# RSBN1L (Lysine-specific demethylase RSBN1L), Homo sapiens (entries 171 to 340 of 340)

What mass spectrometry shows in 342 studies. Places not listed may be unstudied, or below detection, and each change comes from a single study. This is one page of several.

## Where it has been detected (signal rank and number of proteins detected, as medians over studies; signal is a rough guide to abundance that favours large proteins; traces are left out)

- HaCaT cells; #4100 of 7100 (2 studies, 3300 to 4900)
- PSN1 cells; #4600 of 8900 (1 study)
- ARPE-19 cells; #4500 of 8300 (1 study)
- A549-ACE2 cells; #3700 of 5700 (2 studies, 3300 to 4100)
- AsPC-1 cells; #4000 of 6700 (1 study)
- MV4-11 cells; #4200 of 7400 (3 studies, 3300 to 6000)
- fibroblasts; #4200 of 7300 (3 studies, 3300 to 4300)
- Flp-In 293 cells; #4300 of 7700 (1 study)
- Huh7 cells (Homo sapiens with Severe acute respiratory syndrome coronavirus 2); #4300 of 7600 (1 study)
- cerebral organoids; #4100 of 6900 (2 studies, 3500 to 4800)
- NCI-H1975 cells; #4400 of 7900 (1 study)
- GAMG cells; #4300 of 7400 (1 study)
- A375R cells; #3800 of 5600 (1 study)
- mobilized peripheral blood CD34+ cells; #4600 of 8300 (1 study)
- naive T cells; #3700 of 5400 (1 study)
- fibroblasts (Homo sapiens with Murine respirovirus); #4300 of 7300 (1 study)
- osteoblasts; #4200 of 7100 (1 study)
- A549 cells; #4200 of 6900 (7 studies, 2800 to 6200)
- HT-29 cells; #4600 of 8300 (4 studies, 1500 to 6000)
- LNCaP cells; #4800 of 8800 (1 study)
- Panc 10.05 cells; #3800 of 5500 (1 study)
- OV231 cells; #4400 of 7200 (1 study)
- HT-1080 cells; #4800 of 8500 (2 studies, 4600 to 5000)
- NCI-H1568 cells; #4400 of 7200 (1 study)
- cultured cancer cells; #4700 of 8300 (1 study)
- A549 cells (Homo sapiens with Simian adenovirus Y25 with Severe acute respiratory syndrome coronavirus 2); #4200 of 6400 (1 study)
- T24 cells; #3900 of 5700 (1 study)
- cancer-associated fibroblasts; #4200 of 6400 (1 study)
- MOLM-13 cells; #4500 of 7600 (2 studies, 3400 to 5700)
- LS174T cells; #4000 of 6000 (1 study)
- LPS141 cells; #4800 of 8200 (1 study)
- Caco-2 cells (Homo sapiens with Severe acute respiratory syndrome coronavirus 2); #4200 of 6300 (2 studies, 3300 to 5100)
- medulloblastoma; #4600 of 7700 (2 studies, 4300 to 4900)
- A549 cells (Homo sapiens with Influenza A virus); #5000 of 8800 (2 studies, 3900 to 6000)
- telencephalic organoids; #4100 of 5900 (1 study)
- PC-3 cells; #4600 of 7500 (3 studies, 4400 to 5200)
- metastatic pancreatic ductal adenocarcinoma tumor; #4500 of 7000 (1 study)
- induced neurons; #4700 of 7600 (3 studies, 2000 to 5800)
- HEK293 Flp-In cells; #5000 of 8400 (1 study)
- leukemic stem/progenitor cells; #4800 of 7800 (1 study)
- 1BR3-hTERT cells; #4700 of 7400 (1 study)
- BJ-5ta cells; #4400 of 6400 (1 study)
- medulloblastoma tumor; #5000 of 8300 (1 study)
- OVCAR-3 cells; #5100 of 8700 (2 studies, 4200 to 6100)
- HFFF-TERT fibroblasts (Homo sapiens with Human betaherpesvirus 5); #4600 of 7000 (2 studies, 4300 to 5000)
- neural stem cells; #5100 of 8400 (2 studies, 4500 to 5700)
- retinal pigment epithelium; #4700 of 7100 (1 study)
- SW1463 cells; #5200 of 8600 (1 study)
- MelJuSo cells; #4600 of 6700 (1 study)
- iPSC-derived cardiomyocytes; #6000 of 11000 (1 study)
- PANC-1 cells; #5100 of 7800 (3 studies, 3600 to 5200)
- DLD-1 cells; #5600 of 9300 (2 studies, 4900 to 6300)
- ovarian tumor; #5500 of 8900 (1 study)
- Calu-3 cells (Homo sapiens with Severe acute respiratory syndrome coronavirus 2); #5100 of 7400 (3 studies, 4300 to 5300)
- Caco-2 cells; #5100 of 7400 (1 study)
- HMy2.C1R cells; #5200 of 7700 (1 study)
- Calu-3 cells; #5200 of 7400 (2 studies, 5100 to 5200)
- OPM-2 cells; #5400 of 8100 (1 study)
- U-87 MG cells; #5400 of 7900 (2 studies, 5000 to 5700)
- lentoid bodies; #5600 of 8700 (1 study)
- iPSC-derived macrophages; #5900 of 9100 (1 study)
- trophectoderm-like cells; #6000 of 8600 (1 study)

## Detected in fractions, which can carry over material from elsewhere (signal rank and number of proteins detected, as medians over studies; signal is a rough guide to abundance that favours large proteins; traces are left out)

- HEK293 cells, polysome fractions 11-20; #490 of 2300 (1 study)
- H1299 cells, nuclear inclusions; #670 of 3300 (1 study)
- HAP1 cells, nucleus; #700 of 2400 (1 study)
- fibroblasts, nucleus (Homo sapiens with Murine respirovirus); #1600 of 6600 (1 study)
- fibroblasts, nucleus; #1600 of 6600 (1 study)

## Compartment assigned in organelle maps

- nucleus; U2OS cells, NCI-H1568 cells, NCI-H1975 cells, NCI-H2009 cells, NCI-H727 cells, Flp-In 293 cells, CFBE41o- cells
- high-density nucleosol, including ribosome; HCC827 cells, MCF7 cells, NCI-H322 cells, U251 cells

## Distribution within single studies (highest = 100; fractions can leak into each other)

- HCC1569 cells 100, HCC1187 cells 76, SK-BR-3 cells 63, HCC70 cells 58, down to HCC1937 cells 45
- embryoid bodies 100, induced pluripotent stem cells 92, foreskin fibroblasts 58
- HT-29 cells 100, RKO cells 66, induced pluripotent stem cells 51
- SET-2 cells 100, RS4;11 cells 98, SKM-1 cells 80, NB4 cells 76, down to SD-1 cells 43
- Jurkat cells 100, HEK293T cells 70, CAL-33 cells 49, SK-N-AS cells 49
- Jurkat cells 100, K562 cells 75, BLM cells 68, SK-MEL-147 cells 65, down to LPS141 cells 38
- MIA PaCa-2 cells 100, SW1990 cells 41, PANC-1 cells 31, HPAC cells 30, down to Panc 10.05 cells 24
- NOMO-1 cells 100, K562 cells 37, MOLM-16 cells 33

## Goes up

- human clear cell renal cell carcinoma (ccRCC) cell line cells; STBD1 siRNA knockdown vs control siRNA: 2.2× (n=3)
- FACS-sorted erythroid cells from in vitro differentiation of human CD34+ hematopoietic stem and progenitor cells; late basophilic stage vs proerythroblast/early basophilic stage: 1.6× (n=4)
- FACS-sorted erythroid cells from in vitro differentiation of human CD34+ hematopoietic stem and progenitor cells; polychromatophilic stage vs late basophilic stage: 1.7× (n=4)
- FACS-sorted erythroid cells from in vitro differentiation of human CD34+ hematopoietic stem and progenitor cells; orthochromatic stage vs polychromatophilic stage: 1.6× (n=4)
- human Flp-In T-REx HEK293 cells inducibly expressing V5-FLAG-tagged GCase or empty vector; E326K GCase overexpression vs empty vector: 1.4× (n=2)
- human KOLF2.1J iPSCs differentiated into neurons in culture; day 3 of neuronal differentiation vs undifferentiated iPSCs: 1.7× (n=5)
- human NB1 neuroblastoma cells; ALKAL2 with lorlatinib vs ALKAL2 alone, 24 h: 1.4× (n=2)
- human pluripotent stem cells differentiating into cerebral organoids; 8 days vs 0 min of differentiation: 1.3× (n=4)

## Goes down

- human 22Rv1 prostate cancer cells; PeS-9 (4 µM, 48 h) vs DMSO vehicle: 1.5× (n=3)
- human A549 lung adenocarcinoma cells; bleomycin (60 ug/mL, 72 h) vs DMSO control: 1.6× (n=5)
- primary B cells isolated from human peripheral blood and cultured; EBV infection (28 days) vs uninfected: 1.3× (n=3)
- human HCC827 lung adenocarcinoma cells; gefitinib-resistant HCC827/GR vs parental HCC827: 2.5× (n=3)
- human HEK293T cells; MG132 vs DMSO in complete medium: 1.5× (n=4)
- human HEK293T cells; MG132 vs DMSO in cysteine-free medium: 1.7× (n=4)
- human HEK293T cells; MLN4924 vs DMSO in cysteine-free medium: 1.7× (n=4)
- human HMC3 microglial cells; Torin2 (24 h) vs DMSO: 1.9× (n=3)
- human HT29 colorectal cancer cells; PHD2 and GSTP1 double knockout vs control: 1.6× (n=3)
- NP-40-soluble fraction of human IMR90 lung fibroblasts; replicative senescent vs proliferative: 1.7× (n=4)
- NP-40-soluble fraction of human IMR90 lung fibroblasts; replicative senescent vs proliferative, both ATP-supplemented: 1.6× (n=4)
- total lysate of human IMR90 lung fibroblasts; replicative senescent vs proliferative: 1.6× (n=4)
- proliferative early-passage human IMR90 lung fibroblasts; Inflachromene (5 days) vs untreated: 2.3× (n=3)
- proliferative early-passage human IMR90 lung fibroblasts; hydrogen peroxide (2 h, lysed 24 h later) vs untreated: 1.7× (n=3)
- induced hepatocytes differentiated from human iPSCs in culture vs human induced pluripotent stem cells; induced hepatocytes vs iPSCs, both control: 2.7× (n=5)
- H9 human embryonic stem cells differentiating into induced neurons by NGN2 induction; day 2 vs day 0 of neuronal differentiation: 1.3× (n=2)
- laser-microdissected inner epidermis (excluding stratum corneum) of human skin biopsies; lesional vs non-lesional skin of psoriasis patients: 1.9× (n=8)
- human KOLF2.1J iPSCs differentiated into neurons in culture; day 28 of neuronal differentiation vs undifferentiated iPSCs: 1.7× (n=5)
- human Ff-I01 iPSCs differentiated into hepatocyte-like cells in 2D culture; day 13 of differentiation vs day 0 iPSCs: 1.4× (n=3)
- human K562 chronic myeloid leukemia cells and their imatinib-resistant derivative ImR; imatinib-resistant ImR vs parental K562, both drug-free: 1.4× (n=4)
- human LNCaP cells grown in charcoal-stripped serum medium; 10 nM R1881 vs ethanol vehicle: 1.7× (n=3)
- human MCF-7 breast cancer cells; FGF4 (24 h) vs control: 1.5× (n=3)
- human MCF7 breast cancer cells; long-term estrogen-deprived (LTED) cells in their own estrogen-free medium vs parental cells in normal medium: 1.9× (n=3)
- human MDA-MB-231 breast cancer cells; palbociclib (7 days) vs DMSO, in serum-containing medium: 2.2× (n=2)
- human MDA-MB-231 breast cancer cells; palbociclib (7 days) vs DMSO, serum-free medium for the last 24 h: 1.9× (n=3)
- human MHH-ES-1 Ewing sarcoma cells with doxycycline-inducible EWSR1-FLI1 shRNA; doxycycline-induced EWSR1-FLI1 knockdown vs untreated: 1.8× (n=3)
- human OMM2.5 uveal melanoma cells expressing Cas9 with a doxycycline-inducible CDS2 sgRNA; doxycycline-induced CDS2 knockout vs DMSO vehicle: 1.5× (n=3)
- human PANC-1 pancreatic cancer cells; RMC-7977 (168 h) vs DMSO: 1.6× (n=3)
- human ReNcell neural stem cells differentiated into neurons; day 3 vs day 0 of neuronal induction, 2D culture: 1.5× (n=2)
- human ReNcell neural stem cells differentiated into neurons; day 8 vs day 0 of neuronal induction, 2D culture: 2.1× (n=2)
- human ReNcell neural stem cells differentiated into neurons; day 18 vs day 0 of neuronal induction, 2D culture: 2.4× (n=2)
- human ReNcell neural stem cells differentiated into neurons; day 3 vs day 0 of neuronal induction, 3D culture: 1.3× (n=2); this study has 2 more such comparisons
- human SH-SY5Y neuroblastoma cells; differentiated vs undifferentiated, wild type: 1.6× (n=3)
- human SH-SY5Y neuroblastoma cells; FT671 vs DMSO, undifferentiated: 2.1× (n=3)
- human SH-SY5Y neuroblastoma cells; differentiation for 10 days vs undifferentiated, wild type: 2.2× (n=3)
- PMA-differentiated human THP-1 macrophages vs human THP-1 cells; PMA-differentiated M0 macrophages vs undifferentiated THP-1 monocytes: 2.3× (n=3)
- human U251 glioblastoma cells under continuous temozolomide treatment; temozolomide for 6 days vs untreated: 1.9× (n=5)
- human U251 glioblastoma cells under continuous temozolomide treatment; temozolomide for 10 days vs untreated: 1.6× (n=5)
- human WI-38 fibroblast cells; aging vs control: 2.7×

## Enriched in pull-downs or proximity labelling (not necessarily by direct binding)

- streptavidin pull-downs of biotinylated proteins from human A549 cells expressing BRD9-TurboID vs streptavidin pull-downs of biotinylated proteins from human A549 cells expressing mCherry-TurboID; BRD9-TurboID vs mCherry-TurboID control: 8.8× (n=3)
- affinity purifications from human cells expressing SARS-CoV-2 Nsp1; Nsp1 pull-down vs control pull-down: quantified only in Nsp1 (n=3)
- RNA pull-downs from nuclear extract of human cultured cells; modified AMANZI A RNA pull-down vs sense control RNA pull-down: 2× (n=3)
- RNA pull-downs from nuclear extract of human cultured cells; unmodified AMANZI A RNA pull-down vs sense control RNA pull-down: 2.1× (n=3)
- RNA pull-downs from nuclear extract of human cultured cells; AMANZI G RNA pull-down vs sense control RNA pull-down: 2.6× (n=3)
- BioID streptavidin pull-downs of BirA*-ARGLU1 from human Flp-In T-REx 293 cells vs streptavidin pull-downs of BirA* control from human Flp-In T-REx 293 cells; BirA*-ARGLU1 pull-down vs BirA* alone, both vehicle-treated: quantified only in ARGLU1 vehicle (n=2)
- anti-GFP pull-downs from human HEK293 cells expressing ZCCHC4-GFP vs anti-GFP pull-downs from human HEK293 cells expressing GFP; ZCCHC4-GFP pull-down vs GFP alone: quantified only in ZCCHC4-GFP (n=6)
- streptavidin pull-downs of biotinylated proteins from human HEK293 Flp-In T-REx cells expressing FLAG-TurboID constructs; full-length RNPS1-TurboID vs NLS-TurboID control: 7.9× (n=4)
- streptavidin pull-downs of biotinylated proteins from human HEK293 Flp-In T-REx cells expressing FLAG-TurboID constructs; RNPS1 C-terminal deletion-TurboID vs NLS-TurboID control: 4.9× (n=4)
- streptavidin pull-downs of biotinylated proteins from human HEK293 Flp-In T-REx cells expressing Myc-UltraID constructs; full-length RNPS1-UltraID vs NLS-UltraID control: quantified only in RNPS1 full-length (n=4)
- streptavidin pull-downs from human HEK293 cells; EHMT2-BirA*Flag pull-down vs BirA*Flag alone: quantified only in EHMT2 BioID (n=3)
- pull-downs with recombinant AMP-Rlig1 from lysates of human HEK293 Rlig1-knockout cells vs pull-downs with beads alone from lysates of human HEK293 Rlig1-knockout cells; AMP-Rlig1 pull-down vs bead control, unstressed cells: 9× (n=3)
- pull-downs with recombinant AMP-Rlig1 from lysates of human HEK293 Rlig1-knockout cells vs pull-downs with beads alone from lysates of human HEK293 Rlig1-knockout cells; AMP-Rlig1 pull-down vs bead control, menadione-treated cells: 5.7× (n=3)
- anti-FLAG pull-downs from human HEK293T cells transfected with N-terminal Strep-Flag-tagged constructs; CEP70 CC1-2 fragment pull-down vs RAF1 control pull-down: 10× (n=6)
- anti-dsRNA antibody pull-downs from RNase T1-treated human HEK293T cell lysate; K1 anti-dsRNA antibody pull-down vs control, after RNase T1 treatment: quantified only in K1 antibody (n=4)
- streptavidin pull-downs of biotinylated proteins from human MRC-5/hTERT lung fibroblasts expressing TurboID fusions; IRF9-TurboID vs TurboID-GFP, both with IFN-α2 for 20 min: quantified only in IRF9 20 min (n=3)
- streptavidin pull-downs from human U2OS cell lines stably expressing TurboID constructs; TurboID-PML 3MAS mutant vs TurboID alone: quantified only in PML 3MAS (n=3)
- streptavidin pull-downs from human U2OS Flp-In T-REx cells expressing TurboID fusions, induced with tetracycline for 24 h; TurboID-TAp53β pull-down vs TurboID alone: 3.5× (n=3)
- streptavidin pull-downs from human U2OS Flp-In T-REx cells expressing TurboID fusions, induced with tetracycline for 24 h; TurboID-Δ133p53α pull-down vs TurboID alone: 3.9× (n=3)
- streptavidin pull-downs from human U2OS Flp-In T-REx cells expressing TurboID fusions, induced with tetracycline for 24 h; TurboID-Δ133p53β pull-down vs TurboID alone: 2.4× (n=3)
- streptavidin pull-downs from human U2OS Flp-In T-REx cells expressing TurboID fusions, induced with tetracycline for 24 h; TurboID-Δ40p53α pull-down vs TurboID alone: 5.2× (n=3)

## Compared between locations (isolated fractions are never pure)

- Homo sapiens CD4+ T cells; nucleus vs cytosol, resting cells: 2.6× higher (n=3)
- Homo sapiens CD4+ T cells; membrane/organelle fraction vs cytosol, resting cells: 2.6× higher (n=3)
- Homo sapiens; fibroblasts vs iPSCs: 1.6× lower (n=3)
- Homo sapiens; foreskin fibroblasts vs H9 embryonic stem cells: 1.4× lower (n=3)
- Homo sapiens; foreskin fibroblasts vs HS980 embryonic stem cells: 1.4× lower (n=3)
- Homo sapiens HEK293F cells; nuclear fraction vs cytoplasmic fraction: quantified only in nucleus input (n=4)
- human HEK293T cells expressing cleavable epitope-tagged SEC61b; microsomes vs cell lysate: 1.6× higher (n=3)
- Homo sapiens; HepG2 cells vs PH5CH hepatocytes: 2.9× lower (n=3)
- Homo sapiens; HLE cells vs PH5CH hepatocytes: 2.1× lower (n=3)
- Homo sapiens; HT-29 cells vs iPSCs: 1.9× higher (n=3)
- Homo sapiens; RKO cells vs iPSCs: 1.3× higher (n=3)

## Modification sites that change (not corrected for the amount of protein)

- S41 phosphorylation (Q6PCB5): human BL-2 Burkitt lymphoma cells; 30 min anti-IgM stimulation vs unstimulated, both with DMSO solvent: 2.2× lower (n=2)
- S536 phosphorylation (Q6PCB5): human cardiac myocytes (HCM) in culture; 10% serum (10 min) vs untreated: 4.1× higher (n=4)
- S536 phosphorylation (Q6PCB5): human MCF7 breast cancer cells; long-term estrogen-deprived (LTED) cells in their own estrogen-free medium vs parental cells in normal medium: 6.5× lower (n=3)
- S536 phosphorylation (Q6PCB5): human ML-1 cells; 10% serum (10 min) vs untreated: 1.6× higher (n=4)
- S6 phosphorylation (Q6PCB5): human HMEC-1 microvascular endothelial cells; calcium ionophore-derived EVs (30 min) vs PBS: 1.5× lower (n=3)
- S6 phosphorylation (Q6PCB5): human OVCAR5 ovarian cancer cells; cisplatin for 24 h vs untreated, V5-CT45 cells: 2.1× lower (n=4)
- S96 phosphorylation (Q6PCB5): human BT-474 cells; 10% serum (10 min) vs untreated: 2.2× higher (n=4)
- S96 phosphorylation (Q6PCB5): human cardiac myocytes (HCM) in culture; 10% serum (10 min) vs untreated: 9× higher (n=4)
- S96 phosphorylation (Q6PCB5): human MIA PaCa-2 cells; 10% serum (10 min) vs untreated: 4.4× higher (n=4)
- S96 phosphorylation (Q6PCB5): human ML-1 cells; 10% serum (10 min) vs untreated: 10× higher (n=4)
- T342 phosphorylation (Q6PCB5): human BL-2 Burkitt lymphoma cells; 30 min anti-IgM stimulation vs unstimulated, both with DMSO solvent: 2.6× higher (n=2)
- T342 phosphorylation (Q6PCB5): human retinal pigment epithelial cells; USP7 inhibitor (2 h) vs untreated: 3× higher (n=3)
- T342 phosphorylation (Q6PCB5): human retinal pigment epithelial cells; USP7 inhibitor (4 h) vs untreated: 3.2× higher (n=2)
- T342 phosphorylation (Q6PCB5): human retinal pigment epithelial cells; okadaic acid vs untreated: 1.6× higher (n=3)